# QSOX1 – Sulfhydryl oxidase in Macaca mulatta [H9YYW9]

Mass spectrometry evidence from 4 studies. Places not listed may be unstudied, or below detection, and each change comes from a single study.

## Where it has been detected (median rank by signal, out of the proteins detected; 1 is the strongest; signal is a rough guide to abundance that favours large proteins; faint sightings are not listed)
* seminal plasma | rank 52 of 1600 (1 study)
* cerebrospinal fluid | rank 140 of 750 (1 study)
* pituitary gland | rank 1100 of 7200 (1 study)
* thyroid gland | rank 1500 of 5000 (1 study)
* stomach | rank 2700 of 6600 (1 study)
* skin of back | rank 2500 of 5300 (1 study)
* lung | rank 2900 of 6200 (1 study)
* cecum | rank 3800 of 6500 (1 study)

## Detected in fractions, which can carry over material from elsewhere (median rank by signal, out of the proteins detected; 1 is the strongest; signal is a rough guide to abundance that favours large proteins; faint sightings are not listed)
* amniotic fluid, depleted of abundant proteins | rank 32 of 1300 (1 study)